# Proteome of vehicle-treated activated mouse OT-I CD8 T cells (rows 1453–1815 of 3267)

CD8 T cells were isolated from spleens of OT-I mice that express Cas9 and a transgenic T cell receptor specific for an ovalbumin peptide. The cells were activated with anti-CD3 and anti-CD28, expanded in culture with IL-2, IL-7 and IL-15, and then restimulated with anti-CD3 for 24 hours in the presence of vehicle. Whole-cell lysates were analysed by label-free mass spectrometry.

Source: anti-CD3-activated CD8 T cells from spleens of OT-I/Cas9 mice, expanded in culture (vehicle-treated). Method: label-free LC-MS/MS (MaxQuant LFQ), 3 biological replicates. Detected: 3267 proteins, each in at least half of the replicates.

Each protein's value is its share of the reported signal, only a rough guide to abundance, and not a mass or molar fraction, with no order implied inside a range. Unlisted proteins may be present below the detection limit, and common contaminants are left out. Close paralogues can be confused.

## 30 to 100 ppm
gene name,accession
Aarsd1,Q3THG9
Abcb1b/Abcb1a,P06795
Abi1,Q8CBW3
Acadm,P45952
Acadvl,P50544
Acsl5,Q8JZR0
Actn1,Q7TPR4
Ada,P03958
Adk,P55264
Afg3l2,Q8JZQ2
Agfg1,Q8K2K6
Ago2,Q8CJG0
Agps,Q8C0I1
Ahctf1,Q8CJF7
Ahcyl2/Ahcyl1,Q68FL4
Aip,O08915
Ak4,Q9WUR9
Akap8,Q9DBR0
Alg5,Q9DB25
Anxa4,P97429
Ap2a1,P17426
Ap2a2,P17427
Apool,Q78IK4
Aqr,Q8CFQ3
Arfgap1,Q9EPJ9
Arfgap2,Q99K28
Arhgap30,Q640N3
Arhgap45,Q3TBD2
Armc6,Q8BNU0
Arrb1,Q8BWG8
Arrb2,Q91YI4
Asl,Q91YI0
Atl3,Q91YH5
Atp2b4,Q6Q477
Atp6v1c1,Q9Z1G3
Atp6v1f,Q9D1K2
Atp6v1g1,Q9CR51
Atxn10,P28658
Bag2,Q91YN9
Baz1b,Q9Z277
Bcat2,O35855
Bod1l,E9Q6J5
Brd4,Q9ESU6
Bri3bp,Q8BXV2
Brk1,Q91VR8
Cat,P24270
Ccar1,Q8CH18
Ccdc124,Q9D8X2
Ccdc86,Q9JJ89
Cd2,P08920
Cd2bp2,Q9CWK3
Cd3e,P22646
Cd96,Q3U0X8
Cdk4,P30285
Cebpz,P53569
Celf1,P28659
Cers2,Q924Z4
Cggbp1,Q8BHG9
Cherp,Q8CGZ0
Chlsn,Q9CXL3
Clns1a,Q61189
Clptm1,Q8VBZ3
Clpx,Q9JHS4
Cluh,Q5SW19
Cnn3,Q9DAW9
Cope,O89079
Cops7a,Q9CZ04
Cops8,Q8VBV7
Coro2a,Q8C0P5
Cpsf3,Q9QXK7
Crabp2,P22935
Creld2,Q9CYA0
Cstf1,Q99LC2
Cstf3,Q99LI7
Ctnnbl1,Q9CWL8
Cul1,Q9WTX6
Cul3,Q9JLV5
Cyb5b,Q9CQX2
Cyb5r3,Q9DCN2
Cybc1,Q3TYS2
Cyp51a1,Q8K0C4
Dcaf13,Q6PAC3
Dctn1,O08788
Ddi2,A2ADY9
Ddrgk1,Q80WW9
Ddx20,Q9JJY4
Ddx24,Q9ESV0
Dnajb6,O54946
Dnajc15,Q78YY6
Dnm1l,Q8K1M6
Dnph1,Q80VJ3
Dock8,Q8C147
Dohh,Q99LN9
Dstn,Q9R0P5
Ech1,O35459
Ecpas,Q6PDI5
Edc3,Q8K2D3
Eea1,Q8BL66
Eif2b5,Q8CHW4
Eif2s3y,Q9Z0N2
Eif3f,Q9DCH4
Eif4ebp2,P70445
Elac2,Q80Y81
Emg1,O35130
Eml4,Q3UMY5
Exoc5,Q3TPX4
Exosc2,Q8VBV3
Exosc6,Q8BTW3
Exosc9,Q9JHI7
Faf1,P54731
Fip1l1,Q9D824
Fis1,Q9CQ92
Fmr1,P35922
Fntb,Q8K2I1
Foxk1,P42128
Frg1,P97376
Fth1,P09528
Ftl1,P29391
Fv4,P10404
Fyb1,O35601
Gadd45gip1,Q9CR59
Gapvd1,Q6PAR5
Gatad2a,Q8CHY6
Gatad2b,Q8VHR5
Gatd3,Q9D172
Gemin5,Q8BX17
Gfpt1,P47856
Gfus,P23591
Gigyf2,Q6Y7W8
Gmds,Q8K0C9
Gnai3,Q9DC51
Golph3,Q9CRA5
Gorasp2,Q99JX3
Gpx1,P11352
Gpx4,O70325
Grk2,Q99MK8
Grwd1,Q810D6
Gsto1,O09131
Gtf2f1,Q3THK3
Gtpbp1,O08582
Gucy2d,A0A0U1RPR8
Hadh,Q61425
Hax1,O35387
Hccs,P53702
Hdac2,P70288
Hdgfl2,Q3UMU9
Heatr3,Q8BQM4
Hmgb3,O54879
Hmgn1,P18608
Hsd17b4,P51660
Hspa1l/Hspa1a/Hspa1b,P16627
Huwe1,Q7TMY8
Idh2,P54071
Igbp1,Q61249
Ilkap,Q8R0F6
Imp4,Q8VHZ7
Inip,Q3TXT3
Inpp5d,Q9ES52
Ipo4,Q8VI75
Iqgap2,Q3UQ44
Isg20l2,Q3U1G5
Ist1,Q9CX00
Itgb1,P09055
Jund,P15066
Klc3,Q91W40
Kpna1,Q60960
Kri1,Q8VDQ9
Ktn1,Q61595
Lat,O54957
Letm1,Q9Z2I0
Limd1,Q9QXD8
Lman2,Q9DBH5
Lnpep,Q8C129
Lpxn,Q99N69
Lrpap1,P55302
Lrrc47,Q505F5
Lsm2,O35900
Lsm4,Q9QXA5
Luc7l,Q9CYI4
Mad2l1,Q9Z1B5
Map2k4,P47809
Marcksl1,P28667
Mat2b,Q99LB6
Mbd2,Q9Z2E1
Mcts1,Q9DB27
Mob1a/Mob1b,Q921Y0
Mphosph10,Q810V0
Mrfap1,Q9CQL7
Mrps18b,Q99N84
Mrps26,Q80ZS3
Mrps6,P58064
Msh2,P43247
Msh6,P54276
Mta1,Q8K4B0
Mvp,Q9EQK5
Myg1,Q9JK81
Naa25,Q8BWZ3
Ncapd2,Q8K2Z4
Ncaph,Q8C156
Ncbp1,Q3UYV9
Ncbp3,Q8BZR9
Ndufa12,Q7TMF3
Ndufa2,Q9CQ75
Ndufa6,Q9CQZ5
Ndufc2,Q9CQ54
Ndufs1,Q91VD9
Nedd4,P46935
Nemf,Q8CCP0
Ngdn,Q9DB96
Noc3l,Q8VI84
Nol6,Q8R5K4
Nop53,Q8BK35
Nop9,Q8BMC4
Npc2,Q9Z0J0
Npepps,Q11011
Nras,P08556
Nrdc,Q8BHG1
Nsa2,Q9CR47
Nt5c3b,Q3UFY7
Nudt9,Q8BVU5
Nup133,Q8R0G9
Nup155,Q99P88
Nup35,Q8R4R6
Nup54,Q8BTS4
Nxf1,Q99JX7
Ogt,Q8CGY8
Opa1,P58281
Otub1,Q7TQI3
Pbdc1,Q9D0B6
Pck2,Q8BH04
Pcmt1,P23506
Pdcl3,Q8BVF2
Pds5b,Q4VA53
Pelp1,Q9DBD5
Pepd,Q11136
Pex14,Q9R0A0
Pgam5,Q8BX10
Phax,Q9JJT9
Pin1,Q9QUR7
Pin4,Q9CWW6
Pitrm1,Q8K411
Pkn1,P70268
Plin3,Q9DBG5
Pmm2,Q9Z2M7
Pmvk,Q9D1G2
Pold3,Q9EQ28
Polr1c,P52432
Polr2c,P97760
Polr2l,P62876
Ppie,Q9QZH3
Ppig,A2AR02
Ppih,Q9D868
Ppp1r14b,Q62084
Ppp1r18,Q8BQ30
Ppp4r2,Q0VGB7
Ppp4r3a,Q6P2K6
Ppp6r1,Q7TSI3
Ppp6r3,Q922D4
Prkar1a,Q9DBC7
Psmg1,Q9JK23
Pspc1,Q8R326
Pstpip1,P97814
Ptpa,P58389
Pura,P42669
Rab1b,Q9D1G1
Rab5c,P35278
Rad21,Q61550
Rad50,P70388
Rbm12,Q8R4X3
Rbm22,Q8BHS3
Rbm38/Rbm24,Q62176
Rbm42,Q91V81
Rbx1,P62878
Rcl1,Q9JJT0
Rcn1,Q05186
Rcn2,Q8BP92
Rfc4,Q99J62
Rigi,Q6Q899
Ripk3,Q9QZL0
Rnaseh2a,Q9CWY8
Rnaseh2c,Q9CQ18
Rnf114,Q9ET26
Rnmt,Q9D0L8
Rps6ka1,P18653
Rrm2,P11157
Rrp15,Q9CYX7
Rtf1,A2AQ19
Rtn3,Q9ES97
Sar1a,P36536
Sar1b,Q9CQC9
Scamp3,O35609
Scfd1,Q8BRF7
Sco1,Q5SUC9
Sec23a,Q01405
Selenoh,Q3UQA7
Sfr1,Q8BP27
Sh3gl1,Q62419
Sipa1,P46062
Slx9,P58468
Smap,Q9R0P4
Smarcb1,Q9Z0H3
Smndc1,Q8BGT7
Sms,P97355
Snrpc,Q62241
Snw1,Q9CSN1
Snx1,Q9WV80
Snx2,Q9CWK8
Snx6,Q6P8X1
Spag7,Q7TNE3
Sra1,Q80VJ2
Srfbp1,Q9CZ91
Srpk1,O70551
Srsf4,Q8VE97
Ssbp1,Q9CYR0
Ssr1,Q9CY50
Stat5b,P42232
Stt3b,Q3TDQ1
Stx12,Q9ER00
Stx18,Q8VDS8
Suclg2,Q9Z2I8
Sun2,Q8BJS4
Supt6h,Q62383
Synj2bp,Q9D6K5
Szrd1,Q6NXN1
Tgm2,P21981
Thoc7,Q7TMY4
Thyn1,Q91YJ3
Tial1,P70318
Tigar,Q8BZA9
Tmco6,Q8BQX5
Tomm22,Q9CPQ3
Tpd52,Q62393
Trappc3,O55013
Trnt1,Q8K1J6
Txndc12,Q9CQU0
Tyms,P07607
Ube2o,Q6ZPJ3
Ube3a,O08759
Ubl4a,P21126
Ubxn4,Q8VCH8
Ubxn7,Q6P5G6
Uck2,Q99PM9
Usp39,Q3TIX9
Utp20,Q5XG71
Utp23,Q9CX11
Vma22,Q8VE99
Vps25,Q9CQ80
Vps26b,Q8C0E2
Wasf2,Q8BH43
Wbp11,Q923D5
Wdhd1,P59328
Wdr18,Q4VBE8
Wdr46,Q9Z0H1
Wrnip1,Q91XU0
Xab2,Q9DCD2
Ykt6,Q9CQW1
Yme1l1,O88967
Ythdc1,E9Q5K9
Zap70,P43404
Zc3h11a,Q6NZF1
Zc3h15,Q3TIV5
Zranb2,Q9R020
Zyx,Q62523